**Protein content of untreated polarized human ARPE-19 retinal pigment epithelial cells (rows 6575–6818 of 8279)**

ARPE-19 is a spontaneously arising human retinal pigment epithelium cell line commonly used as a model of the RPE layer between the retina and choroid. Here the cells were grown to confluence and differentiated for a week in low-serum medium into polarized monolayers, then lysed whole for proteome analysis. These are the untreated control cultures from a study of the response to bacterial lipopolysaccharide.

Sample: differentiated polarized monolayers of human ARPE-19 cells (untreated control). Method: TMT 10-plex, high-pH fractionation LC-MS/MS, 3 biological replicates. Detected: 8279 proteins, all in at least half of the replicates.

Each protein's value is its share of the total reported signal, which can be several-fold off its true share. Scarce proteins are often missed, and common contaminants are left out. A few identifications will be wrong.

| symbol | accession | protein name | abundance (ppm) |
| --- | --- | --- | --- |
| NSL1 | Q96IY1 | Kinetochore-associated protein NSL1 homolog | 9 |
| TMEM259 | Q4ZIN3 | Membralin | 9 |
| RGS19 | P49795 | Regulator of G-protein signaling 19 | 9 |
| COX15 | Q7KZN9 | Heme A synthase COX15 | 9 |
| C1QTNF5 | Q9BXJ0 | Complement C1q tumor necrosis factor-related protein 5 | 9 |
| SEPTIN4 | O43236 | Septin-4 | 9 |
| NCAPH2 | Q6IBW4 | Condensin-2 complex subunit H2 | 9 |
| ARHGEF3 | Q9NR81 | Rho guanine nucleotide exchange factor 3 | 9 |
| UPRT | Q96BW1 | Uracil phosphoribosyltransferase homolog | 9 |
| TTC8 | Q8TAM2 | Tetratricopeptide repeat protein 8 | 8.9 |
| SLC8A1 | P32418 | Sodium/calcium exchanger 1 | 8.9 |
| IFIT3 | O14879 | Interferon-induced protein with tetratricopeptide repeats 3 | 8.9 |
| MTRR | Q9UBK8 | Methionine synthase reductase | 8.9 |
| NOMO1 | A0A087X117 | Nodal modulator 1 | 8.9 |
| NTNG1 | Q9Y2I2 | Netrin-G1 | 8.9 |
| TMEM17 | Q86X19 | Transmembrane protein 17 | 8.9 |
| DCP2 | Q8IU60 | m7GpppN-mRNA hydrolase | 8.9 |
| TOPBP1 | Q92547 | DNA topoisomerase 2-binding protein 1 | 8.9 |
| TRIM11 | Q96F44 | E3 ubiquitin-protein ligase TRIM11 | 8.9 |
| CSNK1G1 | U3KQB3 | Casein kinase I isoform gamma-1 | 8.9 |
| IFT57 | Q9NWB7 | Intraflagellar transport protein 57 homolog | 8.9 |
| RC3H1 | Q5TC82 | Roquin-1 | 8.9 |
| GSKIP | Q9P0R6 | GSK3B-interacting protein | 8.9 |
| EPC1 | Q9H2F5 | Enhancer of polycomb homolog 1 | 8.9 |
| TLE1 | Q04724 | Transducin-like enhancer protein 1 | 8.9 |
| TSKU | Q8WUA8 | Tsukushi | 8.9 |
| FICD | Q9BVA6 | Protein adenylyltransferase FICD | 8.9 |
| THUMPD2 | Q9BTF0 | U6 snRNA (guanine-N(2))-methyltransferase THUMPD2 | 8.8 |
| KIF22 | Q14807 | Kinesin-like protein KIF22 | 8.8 |
| TMEM208 | Q9BTX3 | Transmembrane protein 208 | 8.8 |
| PALD1 | Q9ULE6 | Paladin | 8.8 |
| MADD | Q8WXG6 | MAP kinase-activating death domain protein | 8.8 |
| APBA3 | O96018 | Amyloid-beta A4 precursor protein-binding family A member 3 | 8.8 |
| AGFG2 | O95081 | Arf-GAP domain and FG repeat-containing protein 2 | 8.8 |
| MTO1 | Q9Y2Z2 | 5-taurinomethyluridine-[tRNA] synthase subunit MTO1, mitochondrial | 8.8 |
| LRCH4 | O75427 | Leucine-rich repeat and calponin homology domain-containing protein 4 | 8.8 |
| MCEE | Q96PE7 | Methylmalonyl-CoA epimerase, mitochondrial | 8.8 |
| KLHL21 | Q9UJP4 | Kelch-like protein 21 | 8.8 |
| ZFAND6 | Q6FIF0 | AN1-type zinc finger protein 6 | 8.8 |
| METTL2B | Q6P1Q9 | tRNA N(3)-cytidine methyltransferase METTL2B | 8.8 |
| CDKN2AIPNL | Q96HQ2 | CDKN2AIP N-terminal-like protein | 8.8 |
| BFAR | Q9NZS9 | Bifunctional apoptosis regulator | 8.8 |
| MRPS18C | Q9Y3D5 | Small ribosomal subunit protein bS18m | 8.8 |
| TBC1D7 | Q9P0N9 | TBC1 domain family member 7 | 8.8 |
| AHR | P35869 | Aryl hydrocarbon receptor | 8.8 |
| PLEKHB2 | B7WPA5 | Pleckstrin homology domain-containing family B member 2 | 8.8 |
| MPDU1 | A0A087WV81 | Mannose-P-dolichol utilization defect 1 protein | 8.8 |
| NRG1 | H0YBA3 | Pro-neuregulin-1, membrane-bound isoform | 8.8 |
| FAM193B | Q96PV7 | Protein FAM193B | 8.7 |
| C1orf43 | Q9BWL3 | Protein C1orf43 | 8.7 |
| ALG3 | Q92685 | Dol-P-Man:Man(5)GlcNAc(2)-PP-Dol alpha-1,3-mannosyltransferase | 8.7 |
| DLGAP5 | Q15398 | Disks large-associated protein 5 | 8.7 |
| NKIRAS2 | H7BXP1 | NF-kappa-B inhibitor-interacting Ras-like protein 2 | 8.7 |
| BTD | P43251 | Biotinidase | 8.7 |
| RASA4 | O43374 | Ras GTPase-activating protein 4 | 8.7 |
| TLE5 | Q08117 | TLE family member 5 | 8.7 |
| SIK1 | P57059 | Serine/threonine-protein kinase SIK1 | 8.7 |
| CENPI | Q92674 | Centromere protein I | 8.7 |
| B4GALT3 | O60512 | Beta-1,4-galactosyltransferase 3 | 8.7 |
| ECSIT | Q9BQ95 | Evolutionarily conserved signaling intermediate in Toll pathway, mitochondrial | 8.7 |
| GPR143 | P51810 | G-protein coupled receptor 143 | 8.7 |
| ARSK | Q6UWY0 | Arylsulfatase K | 8.7 |
| FADD | Q13158 | FAS-associated death domain protein | 8.7 |
| MUC1 | P15941 | Mucin-1 | 8.7 |
| PEX12 | O00623 | Peroxisome assembly protein 12 | 8.7 |
| ZSCAN21 | Q9Y5A6 | Zinc finger and SCAN domain-containing protein 21 | 8.7 |
| RAP2A | P10114 | Ras-related protein Rap-2a | 8.7 |
| BBS4 | Q96RK4 | BBSome complex member BBS4 | 8.7 |
| VPS37C | A5D8V6 | Vacuolar protein sorting-associated protein 37C | 8.7 |
| CCNYL1 | Q8N7R7 | Cyclin-Y-like protein 1 | 8.7 |
| ERAL1 | O75616 | GTPase Era, mitochondrial | 8.7 |
| TLCD3A | Q8TBR7 | TLC domain-containing protein 3A | 8.7 |
| IFT56 | A0AVF1 | Intraflagellar transport protein 56 | 8.7 |
| LAMB3 | Q13751 | Laminin subunit beta-3 | 8.6 |
| MANEA | Q5SRI9 | Glycoprotein endo-alpha-1,2-mannosidase | 8.6 |
| TULP4 | Q9NRJ4 | Tubby-related protein 4 | 8.6 |
| SCD5 | Q86SK9 | Stearoyl-CoA desaturase 5 | 8.6 |
| QSER1 | Q2KHR3 | Glutamine and serine-rich protein 1 | 8.6 |
| DAP | P51397 | Death-associated protein 1 | 8.6 |
| ALKBH6 | Q3KRA9 | Probable RNA/DNA demethylase ALKBH6 | 8.6 |
| NPRL3 | Q12980 | GATOR1 complex protein NPRL3 | 8.6 |
| SNCA | P37840 | Alpha-synuclein | 8.6 |
| TTK | P33981 | Dual specificity protein kinase TTK | 8.6 |
| ARL6IP6 | Q8N6S5 | ADP-ribosylation factor-like protein 6-interacting protein 6 | 8.6 |
| SCAP | Q12770 | Sterol regulatory element-binding protein cleavage-activating protein | 8.6 |
| SOD3 | P08294 | Extracellular superoxide dismutase [Cu-Zn] | 8.6 |
| SIRT3 | Q9NTG7 | NAD-dependent protein deacetylase sirtuin-3, mitochondrial | 8.6 |
| HACE1 | Q8IYU2 | E3 ubiquitin-protein ligase HACE1 | 8.6 |
| WDSUB1 | Q8N9V3 | WD repeat, SAM and U-box domain-containing protein 1 | 8.6 |
| NSD1 | Q96L73 | Histone-lysine N-methyltransferase, H3 lysine-36 specific | 8.6 |
| DGKE | P52429 | Diacylglycerol kinase epsilon | 8.5 |
| HDAC5 | Q9UQL6 | Histone deacetylase 5 | 8.5 |
| LSR | Q86X29 | Lipolysis-stimulated lipoprotein receptor | 8.5 |
| SUGCT | Q9HAC7 | Succinyl-CoA:glutarate CoA-transferase | 8.5 |
| ATXN7L3B | Q96GX2 | Ataxin-7-like protein 3B | 8.5 |
| BAK1 | Q16611 | Bcl-2 homologous antagonist/killer | 8.5 |
| PLK1 | P53350 | Serine/threonine-protein kinase PLK1 | 8.5 |
| RAB20 | Q9NX57 | Ras-related protein Rab-20 | 8.5 |
| MGMT | P16455 | Methylated-DNA--protein-cysteine methyltransferase | 8.5 |
| SRR | Q9GZT4 | Serine racemase | 8.5 |
| SLBP | F8W8D3 | Histone RNA hairpin-binding protein | 8.5 |
| PBX3 | Q5JS98 | Pre-B-cell leukemia transcription factor 3 | 8.5 |
| NOMO3 | J3KN36 | Nodal modulator 3 | 8.5 |
| SAMD8 | Q96LT4 | Sphingomyelin synthase-related protein 1 | 8.5 |
| DDX60L | Q5H9U9 | Probable ATP-dependent RNA helicase DDX60-like | 8.4 |
| DCAF16 | Q9NXF7 | DDB1- and CUL4-associated factor 16 | 8.4 |
| ANKRD54 | Q6NXT1 | Ankyrin repeat domain-containing protein 54 | 8.4 |
| ALG12 | Q9BV10 | Dol-P-Man:Man(7)GlcNAc(2)-PP-Dol alpha-1,6-mannosyltransferase | 8.4 |
| PWWP2A | Q96N64 | PWWP domain-containing protein 2A | 8.4 |
| GULP1 | Q9UBP9 | PTB domain-containing engulfment adapter protein 1 | 8.4 |
| RIMS1 | Q86UR5 | Regulating synaptic membrane exocytosis protein 1 | 8.4 |
| NDRG2 | Q9UN36 | Protein NDRG2 | 8.4 |
| CYP1B1 | Q16678 | Cytochrome P450 1B1 | 8.4 |
| SLC67A1 | Q96BI1 | Solute carrier family 67 member A1 | 8.4 |
| KLF5 | Q13887 | Krueppel-like factor 5 | 8.4 |
| ALS2CL | Q60I27 | ALS2 C-terminal-like protein | 8.4 |
| TTL | Q8NG68 | Tubulin--tyrosine ligase | 8.4 |
| ITPRIPL2 | Q3MIP1 | Inositol 1,4,5-trisphosphate receptor-interacting protein-like 2 | 8.4 |
| VGLL3 | A8MV65 | Transcription cofactor vestigial-like protein 3 | 8.4 |
| CLSPN | Q9HAW4 | Claspin | 8.4 |
| IFT22 | Q9H7X7 | Intraflagellar transport protein 22 homolog | 8.3 |
| SLC25A15 | Q9Y619 | Mitochondrial ornithine transporter 1 | 8.3 |
| USP53 | Q70EK8 | Ubiquitin carboxyl-terminal hydrolase 53 | 8.3 |
| PPP2R5B | Q15173 | Serine/threonine-protein phosphatase 2A 56 kDa regulatory subunit beta isoform | 8.3 |
| CHKB | Q9Y259 | Choline/ethanolamine kinase | 8.3 |
| PAFAH2 | Q99487 | Platelet-activating factor acetylhydrolase 2, cytoplasmic | 8.3 |
| TNK2 | Q07912 | Activated CDC42 kinase 1 | 8.3 |
| LRRC14 | Q15048 | Leucine-rich repeat-containing protein 14 | 8.3 |
| MIS12 | Q9H081 | Protein MIS12 homolog | 8.3 |
| SCOC | Q9UIL1 | Short coiled-coil protein | 8.3 |
| PJA2 | O43164 | E3 ubiquitin-protein ligase Praja-2 | 8.3 |
| CCDC28A | Q8IWP9 | Coiled-coil domain-containing protein 28A | 8.3 |
| NPAT | Q14207 | Protein NPAT | 8.3 |
| WIPF1 | O43516 | WAS/WASL-interacting protein family member 1 | 8.3 |
| C19orf12 | Q9NSK7 | Protein C19orf12 | 8.2 |
| PDE5A | O76074 | cGMP-specific 3',5'-cyclic phosphodiesterase | 8.2 |
| NEURL4 | Q96JN8 | Neuralized-like protein 4 | 8.2 |
| WDR41 | Q9HAD4 | WD repeat-containing protein 41 | 8.2 |
| DYNC2I2 | Q96EX3 | Cytoplasmic dynein 2 intermediate chain 2 | 8.2 |
| FBXL2 | Q9UKC9 | F-box/LRR-repeat protein 2 | 8.2 |
| KLHL7 | Q8IXQ5 | Kelch-like protein 7 | 8.2 |
| BORCS7 | Q96B45 | BLOC-1-related complex subunit 7 | 8.2 |
| COLGALT2 | Q8IYK4 | Procollagen galactosyltransferase 2 | 8.2 |
| TRMT11 | Q7Z4G4 | tRNA (guanine(10)-N(2))-methyltransferase TRMT11 | 8.2 |
| HUS1 | O60921 | Checkpoint protein HUS1 | 8.2 |
| KHNYN | O15037 | Protein KHNYN | 8.2 |
| METTL7B | A0A087WZT2 | Methyltransferase-like protein 7B | 8.2 |
| BMPR1A | P36894 | Bone morphogenetic protein receptor type-1A | 8.2 |
| SSNA1 | O43805 | Microtubule nucleation factor SSNA1 | 8.2 |
| KXD1 | M0QY77 | KxDL motif-containing protein 1 | 8.2 |
| TBPL1 | P62380 | TATA box-binding protein-like 1 | 8.2 |
| SCHIP1 | Q9P0W5 | Schwannomin-interacting protein 1 | 8.2 |
| ZBTB4 | Q9P1Z0 | Zinc finger and BTB domain-containing protein 4 | 8.2 |
| MCTP1 | Q6DN14 | Multiple C2 and transmembrane domain-containing protein 1 | 8.2 |
| PRMT2 | P55345 | Protein arginine N-methyltransferase 2 | 8.1 |
| GALK2 | Q01415 | N-acetylgalactosamine kinase | 8.1 |
| PLEKHM1 | Q9Y4G2 | Pleckstrin homology domain-containing family M member 1 | 8.1 |
| KDM4A | O75164 | Lysine-specific demethylase 4A | 8.1 |
| GALNT12 | Q8IXK2 | Polypeptide N-acetylgalactosaminyltransferase 12 | 8.1 |
| FOXP4 | Q8IVH2 | Forkhead box protein P4 | 8.1 |
| GTF2IRD1 | Q9UHL9 | General transcription factor II-I repeat domain-containing protein 1 | 8.1 |
| TMEM9 | B1ALM5 | Transmembrane protein 9 | 8.1 |
| SUPT20H | Q8NEM7 | Transcription factor SPT20 homolog | 8 |
| PAXIP1 | Q6ZW49 | PAX-interacting protein 1 | 8 |
| ZC3H12C | Q9C0D7 | Probable ribonuclease ZC3H12C | 8 |
| MSL2 | Q9HCI7 | E3 ubiquitin-protein ligase MSL2 | 8 |
| BTBD1 | Q9H0C5 | BTB/POZ domain-containing protein 1 | 8 |
| CDK14 | O94921 | Cyclin-dependent kinase 14 | 8 |
| PLP2 | Q04941 | Proteolipid protein 2 | 8 |
| GPBP1L1 | Q9HC44 | Vasculin-like protein 1 | 8 |
| LRRC58 | Q96CX6 | Leucine-rich repeat-containing protein 58 | 8 |
| LIN54 | Q6MZP7 | Protein lin-54 homolog | 8 |
| MBIP | Q9NS73 | MAP3K12-binding inhibitory protein 1 | 8 |
| NOL12 | Q9UGY1 | Nucleolar protein 12 | 8 |
| UGT8 | Q16880 | 2-hydroxyacylsphingosine 1-beta-galactosyltransferase | 8 |
| SLC26A2 | P50443 | Sulfate transporter | 8 |
| KDM2B | Q8NHM5 | Lysine-specific demethylase 2B | 7.9 |
| SPC24 | Q8NBT2 | Kinetochore protein Spc24 | 7.9 |
| KTI12 | Q96EK9 | Protein KTI12 homolog | 7.9 |
| COQ3 | Q9NZJ6 | Ubiquinone biosynthesis O-methyltransferase, mitochondrial | 7.9 |
| TRMT13 | Q9NUP7 | tRNA:m(4)X modification enzyme TRM13 homolog | 7.9 |
| FPGS | Q05932 | Folylpolyglutamate synthase, mitochondrial | 7.9 |
| MCOLN3 | Q8TDD5 | Mucolipin-3 | 7.9 |
| C15orf40 | Q8WUR7 | UPF0235 protein C15orf40 | 7.9 |
| ING4 | Q9UNL4 | Inhibitor of growth protein 4 | 7.9 |
| SUV39H2 | Q9H5I1 | Histone-lysine N-methyltransferase SUV39H2 | 7.9 |
| FAAP100 | Q0VG06 | Fanconi anemia core complex-associated protein 100 | 7.9 |
| POC5 | Q8NA72 | Centrosomal protein POC5 | 7.9 |
| NAP1L5 | Q96NT1 | Nucleosome assembly protein 1-like 5 | 7.9 |
| SLC39A11 | Q8N1S5 | Zinc transporter ZIP11 | 7.9 |
| CKAP2L | Q8IYA6 | Cytoskeleton-associated protein 2-like | 7.8 |
| ATAD3B | Q5T9A4 | ATPase family AAA domain-containing protein 3B | 7.8 |
| PCNX3 | Q9H6A9 | Pecanex-like protein 3 | 7.8 |
| PUS3 | Q9BZE2 | tRNA pseudouridine(38/39) synthase | 7.8 |
| ZFP62 | Q8NB50 | Zinc finger protein 62 homolog | 7.8 |
| PARP10 | E9PNI7 | Poly [ADP-ribose] polymerase | 7.8 |
| SNRNP48 | Q6IEG0 | U11/U12 small nuclear ribonucleoprotein 48 kDa protein | 7.8 |
| HOMER1 | Q86YM7 | Homer protein homolog 1 | 7.8 |
| CHMP4C | Q96CF2 | Charged multivesicular body protein 4c | 7.8 |
| BRPF3 | Q9ULD4 | Bromodomain and PHD finger-containing protein 3 | 7.7 |
| PRSS33 | A0A087X0Z6 | Serine protease 33 | 7.7 |
| CHCHD1 | Q96BP2 | Small ribosomal subunit protein mS37 | 7.7 |
| ARL14EP | Q8N8R7 | ARL14 effector protein | 7.7 |
| ZFP37 | Q9Y6Q3 | Zinc finger protein 37 homolog | 7.7 |
| TCF12 | Q99081 | Transcription factor 12 | 7.7 |
| COL4A3 | Q01955 | Collagen alpha-3(IV) chain | 7.7 |
| FZR1 | Q9UM11 | Fizzy-related protein homolog | 7.7 |
| SLC6A6 | A0A087WY96 | Sodium- and chloride-dependent taurine transporter | 7.7 |
| TTI1 | O43156 | TELO2-interacting protein 1 homolog | 7.7 |
| UBE2J2 | Q8N2K1 | Ubiquitin-conjugating enzyme E2 J2 | 7.7 |
| SEMA4D | Q92854 | Semaphorin-4D | 7.7 |
| MON1B | Q7L1V2 | Vacuolar fusion protein MON1 homolog B | 7.7 |
| BEND7 | Q8N7W2 | BEN domain-containing protein 7 | 7.7 |
| ZC3H12A | Q5D1E8 | Endoribonuclease ZC3H12A | 7.7 |
| KLHL42 | Q9P2K6 | Kelch-like protein 42 | 7.7 |
| NDFIP1 | Q9BT67 | NEDD4 family-interacting protein 1 | 7.7 |
| CEP112 | Q8N8E3 | Centrosomal protein of 112 kDa | 7.6 |
| YPEL5 | P62699 | Protein yippee-like 5 | 7.6 |
| PGS1 | Q32NB8 | CDP-diacylglycerol--glycerol-3-phosphate 3-phosphatidyltransferase, mitochondrial | 7.6 |
| PLEKHB1 | Q9UF11 | Pleckstrin homology domain-containing family B member 1 | 7.6 |
| MAMDC2 | Q7Z304 | MAM domain-containing protein 2 | 7.6 |
| ADCY7 | P51828 | Adenylate cyclase type 7 | 7.6 |
| CCSAP | Q6IQ19 | Centriole, cilia and spindle-associated protein | 7.6 |
| FBXL4 | Q9UKA2 | F-box/LRR-repeat protein 4 | 7.6 |
| LPIN2 | Q92539 | Phosphatidate phosphatase LPIN2 | 7.6 |
| ABTB2 | Q8N961 | Ankyrin repeat and BTB/POZ domain-containing protein 2 | 7.6 |
| MRAS | O14807 | Ras-related protein M-Ras | 7.6 |
| MUL1 | Q969V5 | Mitochondrial ubiquitin ligase activator of NFKB 1 | 7.6 |
| LMO4 | P61968 | LIM domain transcription factor LMO4 | 7.6 |
| ENC1 | O14682 | Ectoderm-neural cortex protein 1 | 7.6 |
| SLC25A32 | Q9H2D1 | Solute carrier family 25 member 32 | 7.6 |
| ZCRB1 | Q8TBF4 | Zinc finger CCHC-type and RNA-binding motif-containing protein 1 | 7.6 |
| RPGRIP1 | G3V3F7 | X-linked retinitis pigmentosa GTPase regulator-interacting protein 1 | 7.6 |
| CTDNEP1 | O95476 | CTD nuclear envelope phosphatase 1 | 7.6 |
| ZFAND5 | O76080 | AN1-type zinc finger protein 5 | 7.6 |
| AZI2 | Q9H6S1 | 5-azacytidine-induced protein 2 | 7.6 |
| TGFBR2 | P37173 | TGF-beta receptor type-2 | 7.6 |
| RAD18 | Q9NS91 | E3 ubiquitin-protein ligase RAD18 | 7.6 |
| RNLS | Q5VYX0 | Renalase | 7.5 |
| PKNOX1 | P55347 | Homeobox protein PKNOX1 | 7.5 |
| TMEM59L | Q9UK28 | Transmembrane protein 59-like | 7.5 |
| COQ8A | Q8NI60 | Atypical kinase COQ8A, mitochondrial | 7.5 |
| TADA1 | Q96BN2 | Transcriptional adapter 1 | 7.5 |
| SCYL3 | Q8IZE3 | Protein-associating with the carboxyl-terminal domain of ezrin | 7.5 |